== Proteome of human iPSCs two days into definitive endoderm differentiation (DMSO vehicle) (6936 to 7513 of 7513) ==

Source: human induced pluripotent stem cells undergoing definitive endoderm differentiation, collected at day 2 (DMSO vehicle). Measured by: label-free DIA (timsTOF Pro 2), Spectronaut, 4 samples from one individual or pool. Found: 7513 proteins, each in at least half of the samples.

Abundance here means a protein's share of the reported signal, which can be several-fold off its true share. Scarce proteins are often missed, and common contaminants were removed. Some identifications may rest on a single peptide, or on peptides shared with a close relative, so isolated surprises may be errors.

- OTX2; 8.1 ppm
- PRICKLE1; 8.1 ppm, seen in 2 of 4
- RELB; 8 ppm
- PPP1R11; 8 ppm
- GALNT17; 8 ppm
- CRIPTO; 8 ppm
- HERPUD1; 8 ppm
- DPM3; 8 ppm
- COL5A1; 8 ppm
- SERAC1; 8 ppm, seen in 3 of 4
- ZC4H2; 8 ppm
- PRAG1; 8 ppm
- HELB; 8 ppm
- PJA1; 8 ppm
- YAF2; 8 ppm, seen in 3 of 4
- RAB39B; 7.9 ppm
- KLHL12; 7.9 ppm
- MYO10; 7.9 ppm
- PLCXD1; 7.9 ppm
- SDR39U1; 7.9 ppm
- CYB5R4; 7.9 ppm
- GYG2; 7.9 ppm
- MMAA; 7.9 ppm
- FANCA; 7.9 ppm
- TRPT1; 7.9 ppm
- GTF3A; 7.9 ppm
- NEDD4; 7.9 ppm
- FIGNL1; 7.9 ppm
- RBKS; 7.9 ppm
- ATXN1L; 7.9 ppm, seen in 2 of 4
- CACNA2D2; 7.8 ppm
- STK25; 7.8 ppm
- EFNB1; 7.8 ppm, seen in 2 of 4
- TAF1; 7.8 ppm, seen in 3 of 4
- RNASEH1; 7.8 ppm
- GPATCH2; 7.8 ppm, seen in 3 of 4
- NTAQ1; 7.8 ppm
- CADM1; 7.8 ppm, seen in 3 of 4
- CDH24; 7.8 ppm
- ATPAF2; 7.8 ppm
- ZNF385A; 7.8 ppm
- ANOS1; 7.8 ppm
- DPAGT1; 7.7 ppm
- CYGB; 7.7 ppm
- YIPF1; 7.7 ppm, seen in 2 of 4
- SCRN2; 7.7 ppm, seen in 3 of 4
- SRGAP1; 7.7 ppm
- ZFYVE26; 7.7 ppm
- DYNC2I1; 7.7 ppm
- APBA2; 7.7 ppm
- ANKRD13A; 7.6 ppm
- SLC7A6; 7.6 ppm
- TWNK; 7.6 ppm
- TYSND1; 7.6 ppm
- REXO1L1P; 7.6 ppm
- STAT6; 7.6 ppm
- SLC25A26; 7.6 ppm
- DENND4B; 7.6 ppm
- ABL1; 7.6 ppm
- KIF1C; 7.6 ppm
- COMMD7; 7.6 ppm, seen in 3 of 4
- BLOC1S5; 7.6 ppm
- PGS1; 7.6 ppm
- RENBP; 7.6 ppm, seen in 3 of 4
- TBC1D22B; 7.5 ppm
- PXMP2; 7.5 ppm
- MAPK15; 7.5 ppm
- FASTK; 7.5 ppm
- WRAP73; 7.5 ppm
- POMGNT2; 7.5 ppm
- AUTS2; 7.5 ppm
- CERS5; 7.5 ppm
- OTUD5; 7.5 ppm
- SOX4; 7.5 ppm
- NGFR; 7.5 ppm
- RAPGEF6; 7.5 ppm
- ZFP91; 7.5 ppm
- ZBTB2; 7.5 ppm
- PIP4P2; 7.5 ppm, seen in 3 of 4
- AMOTL1; 7.4 ppm
- CDC42BPA; 7.4 ppm
- MARK1; 7.4 ppm, seen in 3 of 4
- RAI1; 7.4 ppm
- TMEM127; 7.4 ppm
- THAP9; 7.4 ppm
- MTMR8; 7.4 ppm
- COX10; 7.4 ppm
- VWDE; 7.4 ppm
- DENND4C; 7.4 ppm
- ZNF277; 7.4 ppm
- GSTM4; 7.4 ppm, seen in 3 of 4
- BID; 7.4 ppm
- FAM118A; 7.4 ppm
- GCAT; 7.4 ppm
- DENND5A/DENND5B; 7.4 ppm, seen in 3 of 4
- RBM45; 7.3 ppm
- POLL; 7.3 ppm
- PECR; 7.3 ppm
- TSPAN13; 7.3 ppm, seen in 3 of 4
- AKR1C1; 7.3 ppm
- GSDME; 7.3 ppm, seen in 3 of 4
- ZNF805; 7.3 ppm
- SNCG; 7.3 ppm
- ITFG1; 7.2 ppm, seen in 3 of 4
- PPM1E; 7.2 ppm
- GPR180; 7.2 ppm
- SESN1; 7.2 ppm, seen in 3 of 4
- HERC1; 7.2 ppm
- TUBGCP5; 7.2 ppm
- KMT2C; 7.2 ppm
- PARP14; 7.2 ppm
- SESN3; 7.2 ppm, seen in 3 of 4
- LDB2; 7.2 ppm
- GCHFR; 7.2 ppm
- DFFB; 7.2 ppm
- CSNK1G3; 7.2 ppm
- KIF3B; 7.2 ppm
- SMC1B; 7.2 ppm
- ATCAY; 7.1 ppm
- ZNF114; 7.1 ppm
- MTCL2; 7.1 ppm
- CD74; 7.1 ppm, seen in 3 of 4
- NR6A1; 7.1 ppm
- RRP36; 7.1 ppm
- HAS3; 7.1 ppm, seen in 3 of 4
- ULK3; 7.1 ppm
- SPATS2; 7.1 ppm
- ATF7; 7.1 ppm
- PREX2; 7.1 ppm
- DNAH12; 7.1 ppm, seen in 3 of 4
- RCCD1; 7.1 ppm
- MINK1; 7.1 ppm
- CCNT2; 7.1 ppm
- GNA14; 7.1 ppm, seen in 3 of 4
- WWC2; 7.1 ppm
- TMEM115; 7.1 ppm
- RFX5; 7.1 ppm, seen in 3 of 4
- SLFN5; 7.1 ppm
- ZFP64; 7.1 ppm
- RXYLT1; 7.1 ppm, seen in 3 of 4
- POMC; 7.1 ppm, seen in 3 of 4
- ZNF358; 7.1 ppm
- NFKB1; 7.1 ppm
- MLX; 7 ppm, seen in 2 of 4
- TRIAP1; 7 ppm
- MAPK13; 7 ppm, seen in 2 of 4
- MMACHC; 7 ppm
- RIMS1; 7 ppm
- KMT2D; 7 ppm
- ZNF362; 7 ppm
- C16orf87; 7 ppm
- SERPING1; 7 ppm
- SETD2; 7 ppm
- SDE2; 7 ppm
- SRPX; 6.9 ppm
- TIAM1; 6.9 ppm
- RASSF3; 6.9 ppm
- COQ9; 6.9 ppm
- FAAH; 6.9 ppm
- FOXJ3; 6.9 ppm
- POLM; 6.9 ppm
- CCDC77; 6.9 ppm, seen in 2 of 4
- NUDT8; 6.9 ppm
- PALM3; 6.9 ppm
- ZNF430; 6.9 ppm
- TMEM59; 6.9 ppm, seen in 3 of 4
- PATL1; 6.9 ppm
- SUMO3; 6.9 ppm
- GSC; 6.9 ppm
- FPGT; 6.9 ppm, seen in 3 of 4
- KCNN2; 6.8 ppm
- CRYBG1; 6.8 ppm, seen in 3 of 4
- TMEM102; 6.8 ppm
- PDZRN3; 6.8 ppm
- PPL; 6.8 ppm
- SSNA1; 6.8 ppm
- ESCO1; 6.8 ppm
- TMEM164; 6.8 ppm
- ZNF512B; 6.8 ppm
- FBXO46; 6.8 ppm
- SNX8; 6.8 ppm
- CENPL; 6.7 ppm
- NEO1; 6.7 ppm
- RASSF2; 6.7 ppm, seen in 3 of 4
- PLXNB1; 6.7 ppm
- SIPA1; 6.7 ppm, seen in 3 of 4
- CTNNAL1; 6.7 ppm
- RGL2; 6.7 ppm, seen in 3 of 4
- SLC9A6; 6.7 ppm, seen in 3 of 4
- KATNBL1; 6.7 ppm
- MPP7; 6.6 ppm
- BACH1; 6.6 ppm
- TROAP; 6.6 ppm
- ASAP2; 6.6 ppm, seen in 3 of 4
- ARHGAP21; 6.6 ppm
- THAP4; 6.6 ppm
- AKAP10; 6.6 ppm, seen in 3 of 4
- MAFG; 6.6 ppm
- SKIL; 6.6 ppm, seen in 2 of 4
- ARHGAP11A; 6.5 ppm
- DCUN1D4; 6.5 ppm, seen in 3 of 4
- KIF14; 6.5 ppm
- IQSEC2; 6.5 ppm, seen in 3 of 4
- ZNF587B; 6.5 ppm, seen in 3 of 4
- ZNF280D; 6.4 ppm
- FOXP4; 6.4 ppm
- EPG5; 6.4 ppm
- IRF6; 6.4 ppm
- SIKE1; 6.4 ppm
- DTWD1; 6.4 ppm
- CYB561D2; 6.3 ppm
- STAP2; 6.3 ppm
- TBC1D1; 6.3 ppm
- SF3B5; 6.3 ppm
- TAF5; 6.3 ppm
- FGFBP3; 6.3 ppm
- PPP1R12C; 6.2 ppm
- SNAPC1; 6.2 ppm
- BLTP2; 6.2 ppm
- CEP350; 6.2 ppm
- BMP7; 6.2 ppm
- ZBTB24; 6.2 ppm
- CTTNBP2; 6.1 ppm
- CADPS2; 6.1 ppm
- KCMF1; 6.1 ppm
- GSTM5; 6.1 ppm, seen in 2 of 4
- FAM135A; 6.1 ppm, seen in 2 of 4
- FBP1; 6.1 ppm
- SPOP; 6.1 ppm
- MSRA; 6 ppm, seen in 3 of 4
- UQCC3; 6 ppm, seen in 2 of 4
- BTD; 6 ppm, seen in 3 of 4
- HAUS7; 6 ppm
- MIIP; 6 ppm
- SOX11; 6 ppm
- RGS10; 6 ppm
- WDFY2; 6 ppm
- NBEAL2; 6 ppm
- ARHGAP29; 6 ppm
- ATP11A; 6 ppm
- NHLRC3; 6 ppm
- ITM2B; 6 ppm
- GDPD2; 6 ppm, seen in 2 of 4
- BLOC1S3; 6 ppm
- BRWD3; 5.9 ppm, seen in 3 of 4
- OXSM; 5.9 ppm
- TRPC5; 5.9 ppm
- FCHO2; 5.9 ppm
- DNMBP; 5.9 ppm
- TMEM131L; 5.9 ppm
- MED22; 5.9 ppm
- SLC35E1; 5.9 ppm
- LRRC1; 5.8 ppm
- ZC3H10; 5.8 ppm
- LRP6; 5.8 ppm, seen in 3 of 4
- ZNF707; 5.8 ppm
- SARG; 5.8 ppm
- ZNF697; 5.8 ppm
- ZBTB14; 5.8 ppm, seen in 3 of 4
- TMEM67; 5.8 ppm, seen in 3 of 4
- SEPSECS; 5.7 ppm
- B3GNT2; 5.7 ppm
- KRIT1; 5.7 ppm
- ABHD13; 5.7 ppm, seen in 3 of 4
- CLSPN; 5.7 ppm
- SLC29A2; 5.7 ppm
- WHR1; 5.7 ppm
- PRNP; 5.7 ppm
- KPNA5; 5.7 ppm
- AASDH; 5.7 ppm, seen in 3 of 4
- LPIN2; 5.6 ppm
- ZFP42; 5.6 ppm, seen in 2 of 4
- SPIN4; 5.6 ppm
- FARP2; 5.6 ppm
- NIN; 5.6 ppm, seen in 2 of 4
- PLCB4; 5.6 ppm
- MCPH1; 5.5 ppm, seen in 3 of 4
- CINP; 5.5 ppm
- RASA2; 5.5 ppm
- RFXAP; 5.5 ppm
- KIFC3; 5.5 ppm
- UNK; 5.5 ppm
- MFAP2; 5.5 ppm, seen in 3 of 4
- VMP1; 5.5 ppm
- CCDC85C; 5.5 ppm
- RCBTB2; 5.5 ppm
- SECISBP2L; 5.4 ppm
- NEURL4; 5.4 ppm
- ERGIC2; 5.4 ppm
- ZNF616; 5.4 ppm
- FYN; 5.4 ppm, seen in 3 of 4
- PRR12; 5.4 ppm
- TSPYL5; 5.4 ppm
- SLC35A3; 5.3 ppm
- WRN; 5.3 ppm
- CHCHD4; 5.3 ppm
- CNK3/IPCEF1/CNKSR3; 5.3 ppm
- CCDC102A; 5.3 ppm, seen in 2 of 4
- STX2; 5.2 ppm
- SLC25A39; 5.2 ppm
- TCP11L1; 5.2 ppm
- HINFP; 5.2 ppm
- FBXW8; 5.2 ppm
- MRTFB; 5.2 ppm
- ACVR2B; 5.2 ppm, seen in 3 of 4
- PLA2G15; 5.2 ppm, seen in 2 of 4
- MYO5B; 5.2 ppm
- ZNF100; 5.2 ppm
- ZNF185; 5.1 ppm
- TRMT61B; 5.1 ppm
- NAA11; 5.1 ppm, seen in 3 of 4
- PXYLP1; 5.1 ppm
- DYNC2LI1; 5.1 ppm, seen in 3 of 4
- RUNX1T1; 5.1 ppm
- ZNRF1; 5 ppm, seen in 3 of 4
- RTTN; 5 ppm
- SSX2IP; 5 ppm
- CSNK1G1; 5 ppm
- PPP1R37; 5 ppm
- RPUSD1; 5 ppm, seen in 2 of 4
- FANCF; 5 ppm, seen in 2 of 4
- PGAP1; 5 ppm
- TP53; 5 ppm
- HMGN3; 4.9 ppm
- PYGM; 4.9 ppm
- HACE1; 4.9 ppm
- ZBTB12; 4.9 ppm, seen in 3 of 4
- APBB2; 4.8 ppm
- ZNF623; 4.8 ppm, seen in 3 of 4
- NTAN1; 4.8 ppm
- ZNF708; 4.8 ppm, seen in 3 of 4
- DZIP3; 4.8 ppm
- CIB1; 4.8 ppm, seen in 3 of 4
- ARHGEF39; 4.8 ppm
- ZNF701; 4.8 ppm, seen in 3 of 4
- PPP1R13B; 4.7 ppm, seen in 3 of 4
- SATB1; 4.7 ppm
- PRDM2; 4.7 ppm
- MTSS2; 4.7 ppm, seen in 2 of 4
- ZNF808; 4.7 ppm, seen in 3 of 4
- RAB17; 4.7 ppm, seen in 2 of 4
- PLXND1; 4.7 ppm, seen in 3 of 4
- MESP1; 4.7 ppm
- SERPINI1; 4.7 ppm
- CTIF; 4.6 ppm, seen in 2 of 4
- LMBRD1; 4.6 ppm, seen in 3 of 4
- FEZ2; 4.6 ppm
- LGR5; 4.6 ppm
- KLHL20; 4.6 ppm
- CDC42BPG; 4.6 ppm
- TRIM13; 4.6 ppm, seen in 2 of 4
- FAM210B; 4.6 ppm
- TANC1; 4.6 ppm
- LTBP1; 4.6 ppm
- RLF; 4.6 ppm
- RBBP8; 4.6 ppm
- CMC4; 4.6 ppm, seen in 3 of 4
- EPB41L4B; 4.6 ppm, seen in 3 of 4
- HASPIN; 4.5 ppm
- GALNT10; 4.5 ppm, seen in 3 of 4
- APBA3; 4.5 ppm, seen in 2 of 4
- RAP2A; 4.5 ppm
- RIC1; 4.5 ppm
- BRF2; 4.5 ppm
- SMYD2; 4.5 ppm
- POMP; 4.4 ppm, seen in 3 of 4
- SLC66A3; 4.4 ppm, seen in 2 of 4
- POT1; 4.4 ppm
- KHNYN; 4.4 ppm
- ST3GAL2; 4.4 ppm, seen in 3 of 4
- RTKN2; 4.4 ppm
- NPHP3; 4.3 ppm
- TYRO3; 4.3 ppm
- CADPS; 4.3 ppm, seen in 3 of 4
- FHIP1A; 4.3 ppm, seen in 3 of 4
- CCDC117; 4.3 ppm, seen in 2 of 4
- BTBD2; 4.3 ppm
- PHF21A; 4.3 ppm, seen in 2 of 4
- GNG5; 4.3 ppm
- CPXM1; 4.3 ppm, seen in 3 of 4
- TDRD1; 4.2 ppm
- IPMK; 4.2 ppm, seen in 3 of 4
- SNX21; 4.2 ppm, seen in 3 of 4
- LEPROTL1; 4.2 ppm
- BSPRY; 4.2 ppm
- CAMK1D; 4.2 ppm
- MLXIP; 4.2 ppm
- GLRX2; 4.1 ppm
- PITPNM1; 4.1 ppm, seen in 2 of 4
- ADSS1; 4.1 ppm, seen in 3 of 4
- MAGI3; 4.1 ppm
- KDELR2; 4.1 ppm
- EGFR; 4.1 ppm
- ZNF791; 4.1 ppm
- WDR47; 4.1 ppm
- EPC2; 4.1 ppm
- ATG4D; 4.1 ppm, seen in 3 of 4
- USP43; 4.1 ppm, seen in 3 of 4
- NOMO1; 4.1 ppm
- ABCB11; 4.1 ppm, seen in 3 of 4
- MLLT10; 4 ppm
- SARM1; 4 ppm, seen in 2 of 4
- CCDC127; 4 ppm
- FMN1; 4 ppm, seen in 2 of 4
- ZNF578; 4 ppm, seen in 3 of 4
- ADAMTS1; 4 ppm
- KIF21B; 3.9 ppm
- SRR; 3.9 ppm
- DOCK11; 3.8 ppm, seen in 3 of 4
- MKNK1; 3.8 ppm, seen in 2 of 4
- C8orf88; 3.8 ppm, seen in 2 of 4
- DBF4; 3.8 ppm, seen in 2 of 4
- ATF2; 3.8 ppm
- TNFRSF10B; 3.8 ppm
- EXO1; 3.8 ppm, seen in 3 of 4
- PPP1R1A; 3.8 ppm, seen in 2 of 4
- TBRG1; 3.7 ppm, seen in 3 of 4
- SMIM11; 3.7 ppm
- COA4; 3.7 ppm
- CLGN; 3.7 ppm, seen in 2 of 4
- ZNF670; 3.6 ppm, seen in 2 of 4
- CRADD; 3.6 ppm
- B9D1; 3.6 ppm, seen in 3 of 4
- ZNF664; 3.6 ppm
- ARID4A; 3.6 ppm
- MROH1; 3.5 ppm
- TFPI; 3.5 ppm, seen in 3 of 4
- ZNF460; 3.5 ppm
- IFIT5; 3.5 ppm
- RAB28; 3.5 ppm
- FCSK; 3.4 ppm
- TRO; 3.4 ppm
- MSL3; 3.4 ppm, seen in 3 of 4
- CORO2B; 3.4 ppm, seen in 3 of 4
- RGPD5; 3.4 ppm
- PEAK1; 3.4 ppm
- KIF3C; 3.3 ppm, seen in 2 of 4
- RNF149; 3.3 ppm
- EGFL7; 3.3 ppm, seen in 3 of 4
- SFT2D2; 3.3 ppm, seen in 3 of 4
- SENP5; 3.3 ppm, seen in 2 of 4
- TRAPPC6A; 3.3 ppm, seen in 3 of 4
- ABL2; 3.3 ppm
- DNAH6; 3.3 ppm, seen in 3 of 4
- HDDC3; 3.2 ppm
- CHFR; 3.2 ppm
- TEAD2; 3.2 ppm, seen in 3 of 4
- KIAA1958; 3.2 ppm, seen in 3 of 4
- B3GALT1; 3.2 ppm
- TFPI2; 3.2 ppm
- SMCO2; 3.2 ppm
- UBA52; 3.2 ppm, seen in 3 of 4
- CNST; 3.2 ppm
- TUSC1; 3.2 ppm, seen in 2 of 4
- HNRNPA1L2; 3.1 ppm, seen in 2 of 4
- FBXL20; 3.1 ppm, seen in 3 of 4
- SLC25A40; 3.1 ppm, seen in 3 of 4
- GRK5; 3.1 ppm, seen in 2 of 4
- MYCBPAP; 3.1 ppm, seen in 2 of 4
- DTX2; 3.1 ppm, seen in 2 of 4
- NEXN; 3.1 ppm
- RHPN2P1; 3 ppm
- SP2; 3 ppm
- ARHGAP20; 3 ppm, seen in 3 of 4
- EDEM2; 3 ppm, seen in 3 of 4
- UNC93B1; 2.9 ppm
- ICAM3; 2.9 ppm, seen in 3 of 4
- RBL1; 2.9 ppm
- HDAC5; 2.9 ppm, seen in 3 of 4
- JAG1; 2.9 ppm
- GBX2; 2.9 ppm, seen in 2 of 4
- BTBD9; 2.8 ppm
- GAB2; 2.8 ppm, seen in 2 of 4
- HEPACAM; 2.8 ppm, seen in 2 of 4
- STK36; 2.8 ppm, seen in 3 of 4
- ADAM9; 2.7 ppm
- SLC7A8; 2.7 ppm, seen in 2 of 4
- NUDT7; 2.7 ppm, seen in 3 of 4
- FRAT2/FRAT1; 2.7 ppm, seen in 3 of 4
- PACS2; 2.7 ppm, seen in 2 of 4
- PIWIL3; 2.7 ppm, seen in 2 of 4
- RICTOR; 2.7 ppm
- PLCH2; 2.6 ppm, seen in 3 of 4
- RNF4; 2.6 ppm, seen in 3 of 4
- C6orf89; 2.6 ppm, seen in 3 of 4
- SLC1A3; 2.6 ppm
- PLEKHG4B; 2.5 ppm
- TFDP2; 2.5 ppm
- PIGQ; 2.5 ppm
- AIRE; 2.5 ppm, seen in 3 of 4
- FAM114A1; 2.5 ppm
- FBN1; 2.4 ppm, seen in 3 of 4
- VCPKMT; 2.4 ppm, seen in 2 of 4
- CLN3; 2.4 ppm
- LOXL2; 2.3 ppm, seen in 2 of 4
- SETD9; 2.3 ppm, seen in 2 of 4
- TATDN3; 2.3 ppm, seen in 2 of 4
- BCL2L11; 2.3 ppm, seen in 2 of 4
- ZNF273; 2.3 ppm
- TTC33; 2.2 ppm, seen in 3 of 4
- ZDHHC21; 2.2 ppm, seen in 3 of 4
- CEMIP; 2.2 ppm, seen in 2 of 4
- LMF1; 2.1 ppm, seen in 2 of 4
- ELOF1; 2.1 ppm
- ACAP1; 2.1 ppm, seen in 2 of 4
- MAPK4/MAPK6; 2.1 ppm, seen in 2 of 4
- MIER2; 2.1 ppm, seen in 2 of 4
- RAB11FIP2; 2.1 ppm, seen in 2 of 4
- RAB27A; 2.1 ppm, seen in 2 of 4
- PPM1J; 2.1 ppm
- CDA; 2 ppm, seen in 2 of 4
- CACNB3; 2 ppm, seen in 2 of 4
- TPGS1; 2 ppm, seen in 2 of 4
- MEF2A; 2 ppm, seen in 2 of 4
- TRAF5; 2 ppm, seen in 2 of 4
- MGAT5; 2 ppm
- CHST11; 1.9 ppm, seen in 2 of 4
- ITGB3BP; 1.9 ppm, seen in 3 of 4
- ABAT; 1.8 ppm, seen in 2 of 4
- POC1A; 1.8 ppm
- SSH1; 1.8 ppm, seen in 2 of 4
- KDELR3; 1.8 ppm, seen in 3 of 4
- GTF2IRD1; 1.8 ppm, seen in 2 of 4
- TAF3; 1.8 ppm, seen in 2 of 4
- EEF2KMT; 1.7 ppm, seen in 2 of 4
- TUBE1; 1.7 ppm, seen in 2 of 4
- MRPL36; 1.7 ppm, seen in 2 of 4
- DGKQ; 1.7 ppm, seen in 3 of 4
- SMUG1; 1.7 ppm
- CDK5RAP2; 1.7 ppm, seen in 2 of 4
- PWWP3A; 1.7 ppm, seen in 2 of 4
- PLA2G3; 1.7 ppm, seen in 2 of 4
- CNKSR2; 1.6 ppm, seen in 2 of 4
- DMTF1; 1.6 ppm, seen in 3 of 4
- ANKRD27; 1.6 ppm, seen in 2 of 4
- TNFRSF10C; 1.6 ppm, seen in 3 of 4
- GTDC1; 1.6 ppm, seen in 3 of 4
- SS18; 1.6 ppm, seen in 3 of 4
- TFDP3; 1.5 ppm
- BOLA1; 1.4 ppm, seen in 2 of 4
- DGKB; 1.4 ppm, seen in 2 of 4
- CEP250; 1.4 ppm, seen in 3 of 4
- AP1S3; 1.4 ppm, seen in 2 of 4
- OR51F1; 1.4 ppm, seen in 2 of 4
- IAH1; 1.3 ppm, seen in 2 of 4
- SNX14; 1.3 ppm, seen in 2 of 4
- B4GALNT3; 1.3 ppm, seen in 2 of 4
- CRAT; 1.3 ppm, seen in 3 of 4
- LAGE3; 1.3 ppm, seen in 2 of 4
- TTC12; 1.2 ppm, seen in 3 of 4
- HMGN4; 1.2 ppm, seen in 3 of 4
- ZNF551; 1.2 ppm, seen in 3 of 4
- MYCN; 1.2 ppm, seen in 2 of 4
- NLRP2; 1.1 ppm, seen in 2 of 4
- SYDE1; 1.1 ppm, seen in 3 of 4
- SETD5; 1 ppm, seen in 2 of 4
- GJC3; 1 ppm, seen in 2 of 4
- HLA-B; 1 ppm, seen in 2 of 4
- PRSS8; 0.86 ppm, seen in 2 of 4
- ZNF480; 0.85 ppm, seen in 2 of 4
- C5orf24; 0.76 ppm, seen in 2 of 4
- TAF13; 0.75 ppm, seen in 2 of 4
- PELI1; 0.71 ppm, seen in 2 of 4
- POLR2J; 0.7 ppm, seen in 2 of 4
- B2M; 0.67 ppm, seen in 2 of 4
- SSH2; 0.63 ppm, seen in 3 of 4
- RASSF9; 0.61 ppm, seen in 3 of 4
- SENP2; 0.57 ppm, seen in 2 of 4
- NINL; 0.57 ppm, seen in 3 of 4
- ADAMTS5; 0.53 ppm, seen in 2 of 4
- CNRIP1; 0.44 ppm, seen in 2 of 4
- ZSWIM5; 0.44 ppm, seen in 2 of 4
- ZNF30; 0.43 ppm, seen in 2 of 4
- EPO; 0.37 ppm, seen in 3 of 4
- MDM4; 0.37 ppm, seen in 2 of 4
- ZNF316; 0.34 ppm, seen in 2 of 4
- EMILIN2; 0.34 ppm, seen in 2 of 4
- SCUBE1; 0.2 ppm, seen in 2 of 4